**Vdac3 (Voltage-dependent anion-selective channel protein 3), Mesocricetus auratus [A0A1U7Q3S6]**

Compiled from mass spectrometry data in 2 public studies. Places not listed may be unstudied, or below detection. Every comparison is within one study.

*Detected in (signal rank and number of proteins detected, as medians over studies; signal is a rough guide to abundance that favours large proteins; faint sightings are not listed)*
  inferior colliculus — rank 190 of 5000 (1 study)
  BHK-21 cells — rank 360 of 7000 (1 study)

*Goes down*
  4 °C cold exposure vs 37 °C [hamster BHK-21 fibroblast cells]: 1.6× (n=4)